== Protein abundance in untreated wild-type immortalized mouse microglial (IMG) cells [1-407 of 8149] ==

IMG cells are an immortalized line of microglia, the resident immune cells of the brain, derived from adult mouse brain. The untreated wild-type cells were harvested from culture and their whole-cell proteome measured by data-independent acquisition. They serve as the reference for a Kdm5b knockout pool made in the same line.

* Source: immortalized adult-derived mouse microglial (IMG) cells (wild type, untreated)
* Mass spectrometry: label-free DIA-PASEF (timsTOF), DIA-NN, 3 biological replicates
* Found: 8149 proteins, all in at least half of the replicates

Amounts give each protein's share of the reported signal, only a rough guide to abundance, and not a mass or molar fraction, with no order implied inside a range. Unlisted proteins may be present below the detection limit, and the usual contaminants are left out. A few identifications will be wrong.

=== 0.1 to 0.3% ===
* Actin, cytoplasmic 2 (Actg1)
* AHNAK nucleoprotein (desmoyokin) (Ahnak)
* Aldo-keto reductase family 1 member A1 (Akr1a1)
* Aldehyde dehydrogenase, mitochondrial (Aldh2)
* Fructose-bisphosphate aldolase A (Aldoa)
* Annexin A5 (Anxa5)
* Adenine phosphoribosyltransferase (Aprt)
* Rho GDP-dissociation inhibitor 1 (Arhgdia)
* ATP synthase subunit alpha (Atp5a1)
* ATP synthase F(1) complex subunit alpha, mitochondrial (Atp5f1a)
* ATP synthase F(1) complex catalytic subunit beta, mitochondrial (Atp5f1b)
* V-type proton ATPase catalytic subunit A (Atp6v1a)
* Complement component 1 Q subcomponent-binding protein, mitochondrial (C1qbp)
* Calmodulin-1 (Calm1/Calm2/Calm3)
* Calreticulin (Calr)
* Adenylyl cyclase-associated protein 1 (Cap1)
* Macrophage-capping protein (Capg)
* F-actin-capping protein subunit beta (Capzb)
* T-complex protein 1 subunit delta (Cct4)
* T-complex protein 1 subunit zeta (Cct6a)
* T-complex protein 1 subunit theta (Cct8)
* Cell division control protein 42 homolog (Cdc42)
* Cofilin-1 (Cfl1)
* Chloride intracellular channel protein 1 (Clic1)
* Clathrin heavy chain 1 (Cltc)
* Citrate synthase, mitochondrial (Cs)
* Cathepsin B (Ctsb)
* Cathepsin D (Ctsd)
* Probable ATP-dependent RNA helicase DDX5 (Ddx5)
* Elongation factor 1-alpha 1 (Eef1a1)
* Elongation factor 1-gamma (Eef1g)
* Elongation factor 2 (Eef2)
* Eukaryotic initiation factor 4A-I (Eif4a1)
* Eukaryotic translation initiation factor 5A-1 (Eif5a)
* Alpha-enolase (Eno1)
* Endoplasmic reticulum resident protein 29 (Erp29)
* Fatty acid-binding protein 5 (Fabp5)
* Fatty acid synthase (Fasn)
* RNA-binding protein FUS (Fus)
* Glucose-6-phosphate 1-dehydrogenase X (G6pdx)
* Glyceraldehyde-3-phosphate dehydrogenase (Gapdh)
* Rab GDP dissociation inhibitor beta (Gdi2)
* Aspartate aminotransferase, mitochondrial (Got2)
* Glucose-6-phosphate isomerase (Gpi)
* Transmembrane glycoprotein NMB (Gpnmb)
* Histone H1.2 (H1-2)
* Histone H1.3 (H1-3)
* Histone H1.4 (H1-4)
* Histone H1.5 (H1-5)
* Histone H2A type 1-B (H2ac4/H2ac6/H2ac7/…)
* Histone H2AX (H2ax)
* Histone H2A.Z (H2az1/H2az2)
* Histone H2B type 1-F/J/L (H2bc7/H2bc12)
* Histone H3.3C (H3-5/H3c1/H3c2/…)
* Histone H4 (H4c1)
* Adenosine 5'-monophosphoramidase HINT1 (Hint1)
* Heterogeneous nuclear ribonucleoproteins A2/B1 (Hnrnpa2b1)
* Heterogeneous nuclear ribonucleoprotein A3 (Hnrnpa3)
* Heterogeneous nuclear ribonucleoprotein A/B (Hnrnpab)
* Heterogeneous nuclear ribonucleoproteins C1/C2 (Hnrnpc)
* Heterogeneous nuclear ribonucleoprotein D0 (Hnrnpd)
* Heterogeneous nuclear ribonucleoprotein F (Hnrnpf)
* Heterogeneous nuclear ribonucleoprotein H (Hnrnph1)
* Heterogeneous nuclear ribonucleoprotein K (Hnrnpk)
* Heterogeneous nuclear ribonucleoprotein M (Hnrnpm)
* Heterogeneous nuclear ribonucleoprotein U (Hnrnpu)
* Heat shock protein HSP 90-alpha (Hsp90aa1)
* Heat shock protein HSP 90-beta (Hsp90ab1)
* Endoplasmin (Hsp90b1)
* Endoplasmic reticulum chaperone BiP (Hspa5)
* Heat shock cognate 71 kDa protein (Hspa8)
* Stress-70 protein, mitochondrial (Hspa9)
* 60 kDa heat shock protein, mitochondrial (Hspd1)
* 10 kDa heat shock protein, mitochondrial (Hspe1)
* Ras GTPase-activating-like protein IQGAP1 (Iqgap1)
* Lysosome-associated membrane glycoprotein 2 (Lamp2)
* Plastin-2 (Lcp1)
* L-lactate dehydrogenase A chain (Ldha)
* Galectin-1 (Lgals1)
* Galectin-3 (Lgals3)
* Leucine-rich repeat-containing protein 59 (Lrrc59)
* Lysozyme C-2 (Lyz2)
* Malate dehydrogenase, cytoplasmic (Mdh1)
* Malate dehydrogenase, mitochondrial (Mdh2)
* Macrophage migration inhibitory factor (Mif)
* Moesin (Msn)
* Cytochrome c oxidase subunit 2 (Mtco2)
* Myosin light polypeptide 6 (Myl6)
* Nucleolin (Ncl)
* Nucleoside diphosphate kinase A (Nme1)
* Nucleoside diphosphate kinase B (Nme2)
* Nucleophosmin (Npm1)
* Protein disulfide-isomerase (P4hb)
* Proliferation-associated protein 2G4 (Pa2g4)
* Poly(rC)-binding protein 1 (Pcbp1)
* Poly(rC)-binding protein 2 (Pcbp2)
* Proliferating cell nuclear antigen (Pcna)
* Protein disulfide-isomerase A3 (Pdia3)
* Profilin-1 (Pfn1)
* Phosphoglycerate mutase 1 (Pgam1)
* 6-phosphogluconate dehydrogenase, decarboxylating (Pgd)
* Phosphoglycerate kinase 1 (Pgk1)
* D-3-phosphoglycerate dehydrogenase (Phgdh)
* Pyruvate kinase PKM (Pkm)
* Peptidyl-prolyl cis-trans isomerase A (Ppia)
* Peroxiredoxin-1 (Prdx1)
* Prosaposin (Psap)
* Phosphoserine aminotransferase (Psat1)
* Proteasome subunit alpha type-1 (Psma1)
* Proteasome subunit alpha type-6 (Psma6)
* Ras-related protein Rab-1A (Rab1a)
* Ras-related C3 botulinum toxin substrate 2 (Rac2)
* Small ribosomal subunit protein RACK1 (Rack1)
* GTP-binding nuclear protein Ran (Ran)
* Transforming protein RhoA (Rhoa)
* Large ribosomal subunit protein uL1 (Rpl10a)
* Large ribosomal subunit protein uL5 (Rpl11)
* Large ribosomal subunit protein uL11 (Rpl12)
* Large ribosomal subunit protein eL13 (Rpl13)
* Large ribosomal subunit protein uL13 (Rpl13a)
* Large ribosomal subunit protein eL14 (Rpl14)
* Large ribosomal subunit protein eL15 (Rpl15)
* Large ribosomal subunit protein uL22 (Rpl17)
* Large ribosomal subunit protein eL18 (Rpl18)
* Large ribosomal subunit protein eL19 (Rpl19)
* Large ribosomal subunit protein eL21 (Rpl21)
* Large ribosomal subunit protein eL22 (Rpl22)
* Large ribosomal subunit protein uL14 (Rpl23)
* Large ribosomal subunit protein uL23 (Rpl23a)
* Large ribosomal subunit protein eL24 (Rpl24)
* Large ribosomal subunit protein eL27 (Rpl27)
* Large ribosomal subunit protein uL15 (Rpl27a)
* Large ribosomal subunit protein uL3 (Rpl3)
* Large ribosomal subunit protein eL30 (Rpl30)
* Large ribosomal subunit protein eL31 (Rpl31)
* Large ribosomal subunit protein eL32 (Rpl32)
* Large ribosomal subunit protein eL39 (Rpl39)
* Large ribosomal subunit protein uL4 (Rpl4)
* Large ribosomal subunit protein uL18 (Rpl5)
* Large ribosomal subunit protein eL6 (Rpl6)
* Large ribosomal subunit protein uL30 (Rpl7)
* Large ribosomal subunit protein eL8 (Rpl7a)
* Large ribosomal subunit protein uL2 (Rpl8)
* Large ribosomal subunit protein uL6 (Rpl9)
* Large ribosomal subunit protein uL10 (Rplp0)
* Large ribosomal subunit protein P1 (Rplp1)
* Large ribosomal subunit protein P2 (Rplp2)
* Small ribosomal subunit protein uS17 (Rps11)
* Small ribosomal subunit protein uS15 (Rps13)
* Small ribosomal subunit protein uS11 (Rps14)
* Small ribosomal subunit protein uS8 (Rps15a)
* Small ribosomal subunit protein uS9 (Rps16)
* Small ribosomal subunit protein eS17 (Rps17)
* Small ribosomal subunit protein uS13 (Rps18)
* Small ribosomal subunit protein uS5 (Rps2)
* Small ribosomal subunit protein uS10 (Rps20)
* Small ribosomal subunit protein uS12 (Rps23)
* Small ribosomal subunit protein eS24 (Rps24)
* Small ribosomal subunit protein eS25 (Rps25)
* Ubiquitin-ribosomal protein eS31 fusion protein (Rps27a)
* Small ribosomal subunit protein eS27-like (Rps27l)
* Small ribosomal subunit protein uS3 (Rps3)
* Small ribosomal subunit protein eS1 (Rps3a)
* Small ribosomal subunit protein eS4 (Rps4x)
* Small ribosomal subunit protein eS6 (Rps6)
* Small ribosomal subunit protein eS7 (Rps7)
* Small ribosomal subunit protein eS8 (Rps8)
* Small ribosomal subunit protein uS4 (Rps9)
* Small ribosomal subunit protein uS2 (Rpsa)
* Protein SET (Set)
* SH3 domain-containing protein 21 (Sh3d21)
* Serine hydroxymethyltransferase, mitochondrial (Shmt2)
* Solute carrier family 25 member 3 (Slc25a3)
* ADP/ATP translocase 2 (Slc25a5)
* Transketolase (Tkt)
* Triosephosphate isomerase (Tpi1)
* Heat shock protein 75 kDa, mitochondrial (Trap1)
* Tubulin alpha-1C chain (Tuba1c)
* Tubulin alpha-4A chain (Tuba4a)
* Tubulin beta-4B chain (Tubb4b)
* Tubulin beta-5 chain (Tubb5)
* Tubulin beta-6 chain (Tubb6)
* Thioredoxin (Txn)
* Ubiquitin carboxyl-terminal hydrolase 14 (Usp14)
* Synaptic vesicle membrane protein VAT-1 homolog (Vat1)
* Non-selective voltage-gated ion channel VDAC2 (Vdac2)
* Vimentin (Vim)
* Y-box-binding protein 1 (Ybx1)
* 14-3-3 protein zeta/delta (Ywhaz)

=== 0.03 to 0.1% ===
* 3-ketoacyl-CoA thiolase A, peroxisomal (Acaa1a)
* Aconitate hydratase, mitochondrial (Aco2)
* Actin, alpha skeletal muscle (Acta1)
* Alpha-actinin-4 (Actn4)
* Actin-related protein 2 (Actr2)
* Actin-related protein 3 (Actr3)
* Alcohol dehydrogenase class-3 (Adh5)
* Adenosylhomocysteinase (Ahcy)
* AHNAK nucleoprotein 2 (Ahnak2)
* Aldo-keto reductase family 1 member B1 (Akr1b1)
* Acidic leucine-rich nuclear phosphoprotein 32 family member B (Anp32b)
* Annexin A1 (Anxa1)
* Annexin A2 (Anxa2)
* Annexin A3 (Anxa3)
* DNA repair nuclease/redox regulator APEX1 (Apex1)
* Adipocyte plasma membrane-associated protein (Apmap)
* DCC-interacting protein 13-alpha (Appl1)
* ADP-ribosylation factor 1 (Arf1)
* Rho GDP-dissociation inhibitor 2 (Arhgdib)
* Actin-related protein 2/3 complex subunit 1B (Arpc1b)
* Actin-related protein 2/3 complex subunit 2 (Arpc2)
* Actin-related protein 2/3 complex subunit 4 (Arpc4)
* Asparagine synthetase [glutamine-hydrolyzing] (Asns)
* Bifunctional purine biosynthesis protein ATIC (Atic)
* Atlastin-3 (Atl3)
* Copper transport protein ATOX1 (Atox1)
* Sodium/potassium-transporting ATPase subunit alpha-1 (Atp1a1)
* Sodium/potassium-transporting ATPase subunit beta-3 (Atp1b3)
* Sarcoplasmic/endoplasmic reticulum calcium ATPase 2 (Atp2a2)
* ATP synthase subunit gamma (Atp5c1)
* ATP synthase F(1) complex subunit delta, mitochondrial (Atp5f1d)
* ATP synthase F(0) complex subunit f, mitochondrial (Atp5mf)
* ATP synthase peripheral stalk subunit OSCP, mitochondrial (Atp5po)
* Apoptosis regulator BAX (Bax)
* Branched-chain-amino-acid aminotransferase, mitochondrial (Bcat2)
* Bleomycin hydrolase (Blmh)
* Biliverdin reductase A (Blvra)
* C2 domain-containing protein 2 (C2cd2)
* Calnexin (Canx)
* Chromobox protein homolog 3 (Cbx3)
* T-complex protein 1 subunit beta (Cct2)
* T-complex protein 1 subunit gamma (Cct3)
* T-complex protein 1 subunit epsilon (Cct5)
* T-complex protein 1 subunit eta (Cct7)
* CD44 antigen (Cd44)
* Macrosialin (Cd68)
* Hsp90 co-chaperone Cdc37 (Cdc37)
* Creatine kinase B-type (Ckb)
* UMP-CMP kinase (Cmpk1)
* CCHC-type zinc finger nucleic acid binding protein (Cnbp)
* Cytosolic non-specific dipeptidase (Cndp2)
* Coronin-1A (Coro1a)
* Coronin-1C (Coro1c)
* Cytochrome c oxidase subunit 6B1 (Cox6b1)
* Cystatin-B (Cstb)
* Cathepsin S (Ctss)
* Cathepsin Z (Ctsz)
* Acyl-CoA-binding protein (Dbi)
* Dolichyl-diphosphooligosaccharide--protein glycosyltransferase 48 kDa subunit (Ddost)
* ATP-dependent RNA helicase DDX19A (Ddx19a)
* Nucleolar RNA helicase 2 (Ddx21)
* ATP-dependent RNA helicase DDX39A (Ddx39a)
* Spliceosome RNA helicase Ddx39b (Ddx39b)
* ATP-dependent RNA helicase DDX3X (Ddx3x)
* Elongation factor 1-beta (Eef1b)
* Elongation factor 1-delta (Eef1d)
* Eukaryotic translation initiation factor 2 subunit 1 (Eif2s1)
* Eukaryotic translation initiation factor 2 subunit 2 (Eif2s2)
* Eukaryotic translation initiation factor 3 subunit C (Eif3c)
* Eukaryotic translation initiation factor 3 subunit I (Eif3i)
* Eukaryotic translation initiation factor 4E (Eif4e)
* S-formylglutathione hydrolase (Esd)
* Electron transfer flavoprotein subunit alpha, mitochondrial (Etfa)
* Electron transfer flavoprotein subunit beta (Etfb)
* Fatty acid-binding protein, adipocyte (Fabp4)
* Ubiquitin-like FUBI-ribosomal protein eS30 fusion protein (Fau)
* rRNA 2'-O-methyltransferase fibrillarin (Fbl)
* Fumarate hydratase, mitochondrial (Fh)
* Peptidyl-prolyl cis-trans isomerase FKBP1A (Fkbp1a)
* Peptidyl-prolyl cis-trans isomerase FKBP2 (Fkbp2)
* Peptidyl-prolyl cis-trans isomerase FKBP4 (Fkbp4)
* Filamin-A (Flna)
* Retrovirus-related Env polyprotein from Fv-4 locus (Fv4)
* Ras GTPase-activating protein-binding protein 1 (G3bp1)
* Glycine--tRNA ligase (Gars1)
* Glutamate dehydrogenase 1, mitochondrial (Glud1)
* Guanine nucleotide-binding protein G(I)/G(S)/G(T) subunit beta-2 (Gnb2)
* GON-4-like protein (Gon4l)
* Aspartate aminotransferase, cytoplasmic (Got1)
* Eukaryotic peptide chain release factor GTP-binding subunit ERF3A (Gspt1)
* Glutathione S-transferase omega-1 (Gsto1)
* Beta-glucuronidase (Gusb)
* Hexokinase-3 (Hk3)
* High mobility group protein B1 (Hmgb1)
* High mobility group protein B2 (Hmgb2)
* Heterogeneous nuclear ribonucleoprotein A1 (Hnrnpa1)
* Heterogeneous nuclear ribonucleoprotein L (Hnrnpl)
* Hypoxanthine-guanine phosphoribosyltransferase (Hprt1)
* 3-hydroxyacyl-CoA dehydrogenase type-2 (Hsd17b10)
* Heat shock 70 kDa protein 4 (Hspa4)
* Isocitrate dehydrogenase [NADP] cytoplasmic (Idh1)
* Isocitrate dehydrogenase [NADP], mitochondrial (Idh2)
* Inosine-5'-monophosphate dehydrogenase 2 (Impdh2)
* Importin-5 (Ipo5)
* Importin subunit beta-1 (Kpnb1)
* Lysosome-associated membrane glycoprotein 1 (Lamp1)
* Prelamin-A/C (Lmna)
* Muscleblind-like protein 1 (Mbnl1)
* Lactadherin (Mfge8)
* Myb-binding protein 1A (Mybbp1a)
* Myosin-9 (Myh9)
* Nascent polypeptide-associated complex subunit alpha, muscle-specific form (Naca)
* Nucleosome assembly protein 1-like 1 (Nap1l1)
* Nucleosome assembly protein 1-like 4 (Nap1l4)
* Asparagine--tRNA ligase, cytoplasmic (Nars1)
* Cytochrome c oxidase subunit NDUFA4 (Ndufa4)
* Nucleolar and coiled-body phosphoprotein 1 (Nolc1)
* Non-POU domain-containing octamer-binding protein (Nono)
* 28S rRNA (cytosine-C(5))-methyltransferase (Nop2)
* Nuclear migration protein nudC (Nudc)
* Nuclear pore complex protein Nup93 (Nup93)
* Oxysterol-binding protein-related protein 8 (Osbpl8)
* Osteoclast-stimulating factor 1 (Ostf1)
* Polyadenylate-binding protein 1 (Pabpc1)
* Bifunctional phosphoribosylaminoimidazole carboxylase/phosphoribosylaminoimidazole succinocarboxamide synthetase (Paics)
* Parkinson disease protein 7 homolog (Park7)
* Poly [ADP-ribose] polymerase 1 (Parp1)
* Protein disulfide-isomerase A6 (Pdia6)
* Phosphatidylethanolamine-binding protein 1 (Pebp1)
* ATP-dependent 6-phosphofructokinase, platelet type (Pfkp)
* Prohibitin 1 (Phb1)
* Prohibitin-2 (Phb2)
* NADPH--cytochrome P450 reductase (Por)
* Peptidyl-prolyl cis-trans isomerase B (Ppib)
* Serine/threonine-protein phosphatase 2A 65 kDa regulatory subunit A alpha isoform (Ppp2r1a)
* Peroxiredoxin-2 (Prdx2)
* Thioredoxin-dependent peroxide reductase, mitochondrial (Prdx3)
* Peroxiredoxin-6 (Prdx6)
* Proteasome subunit alpha type-5 (Psma5)
* Proteasome subunit beta type-1 (Psmb1)
* Polypyrimidine tract-binding protein 1 (Ptbp1)
* Prostaglandin E synthase 3 (Ptges3)
* Prothymosin alpha (Ptma)
* Tyrosine-protein phosphatase non-receptor type 6 (Ptpn6)
* Ras-related protein Rab-1B (Rab1b)
* Ras-related protein Rab-33B (Rab33b)
* Ras-related protein Rab-7a (Rab7a)
* Ras-related C3 botulinum toxin substrate 1 (Rac1)
* Arginine--tRNA ligase, cytoplasmic (Rars1)
* Histone-binding protein RBBP7 (Rbbp7)
* RNA-binding protein 3 (Rbm3)
* RNA binding motif protein, X-linked-like-1 (Rbmxl1)
* Protein RCC2 (Rcc2)
* Ribonuclease inhibitor (Rnh1)
* Large ribosomal subunit protein uL16 (Rpl10)
* Large ribosomal subunit protein eL20 (Rpl18a)
* Large ribosomal subunit protein uL24 (Rpl26)
* Large ribosomal subunit protein eL28 (Rpl28)
* Large ribosomal subunit protein eL29 (Rpl29)
* Large ribosomal subunit protein uL29 (Rpl35)
* Large ribosomal subunit protein eL33 (Rpl35a)
* Large ribosomal subunit protein eL36 (Rpl36)
* Large ribosomal subunit protein eL42 (Rpl36a)
* Large ribosomal subunit protein eL43 (Rpl37a)
* Dolichyl-diphosphooligosaccharide--protein glycosyltransferase subunit 1 (Rpn1)
* Dolichyl-diphosphooligosaccharide--protein glycosyltransferase subunit 2 (Rpn2)
* Small ribosomal subunit protein eS10 (Rps10)
* Small ribosomal subunit protein eS12 (Rps12)
* Small ribosomal subunit protein eS19 (Rps19)
* Small ribosomal subunit protein eS21 (Rps21)
* Small ribosomal subunit protein eS27 (Rps27)
* Small ribosomal subunit protein eS28 (Rps28)
* Small ribosomal subunit protein uS14 (Rps29)
* Small ribosomal subunit protein uS7 (Rps5)
* Ribosomal L1 domain-containing protein 1 (Rsl1d1)
* RuvB-like 1 (Ruvbl1)
* Protein S100-A4 (S100a4)
* Serine--tRNA ligase, cytoplasmic (Sars1)
* SERPINE1 mRNA-binding protein 1 (Serbp1)
* Splicing factor, proline- and glutamine-rich (Sfpq)
* Sphingosine-1-phosphate lyase 1 (Sgpl1)
* Adapter Sh3bgrl (Sh3bgrl)
* SH3 domain-binding glutamic acid-rich-like protein 3 (Sh3bgrl3)
* ADP/ATP translocase 1 (Slc25a4)
* Staphylococcal nuclease domain-containing protein 1 (Snd1)
* Small nuclear ribonucleoprotein Sm D3 (Snrpd3)
* Sterol O-acyltransferase 1 (Soat1)
* Superoxide dismutase [Cu-Zn] (Sod1)
* Spermidine synthase (Srm)
* Serine/arginine-rich splicing factor 3 (Srsf3)
* Serine/arginine-rich splicing factor 7 (Srsf7)
* Lupus La protein homolog (Ssb)
* Translocon-associated protein subunit alpha (Ssr1)
* Hsc70-interacting protein (St13)
* Stress-induced-phosphoprotein 1 (Stip1)
* Heterogeneous nuclear ribonucleoprotein Q (Syncrip)
* Transgelin-2 (Tagln2)
* Transaldolase (Taldo1)
* TAR DNA-binding protein 43 (Tardbp)
* T-complex protein 1 subunit alpha (Tcp1)
* Transferrin receptor protein 1 (Tfrc)
* Talin-1 (Tln1)
* Thymosin beta-10 (Tmsb10)
* Thymosin beta-4 (Tmsb4x)
* Translationally-controlled tumor protein (Tpt1)
* Elongation factor Tu, mitochondrial (Tufm)
* UDP-N-acetylhexosamine pyrophosphorylase-like protein 1 (Uap1l1)
* Ubiquitin-like modifier-activating enzyme 1 (Uba1)
* SUMO-activating enzyme subunit 2 (Uba2)
* Valine--tRNA ligase (Vars1)
* Transitional endoplasmic reticulum ATPase (Vcp)
* Non-selective voltage-gated ion channel VDAC1 (Vdac1)
* Non-selective voltage-gated ion channel VDAC3 (Vdac3)
* Tryptophan--tRNA ligase, cytoplasmic (Wars1)
* WD repeat-containing protein 19 (Wdr19)
* 14-3-3 protein epsilon (Ywhae)
* 14-3-3 protein gamma (Ywhag)
* 14-3-3 protein theta (Ywhaq)

Glycolytic enzymes such as pyruvate kinase, lactate dehydrogenase A and aldolase A sit near the top, as expected for proliferating cultured cells. Myeloid proteins such as plastin-2 (Lcp1), galectin-3 and macrophage-capping protein are also highly ranked.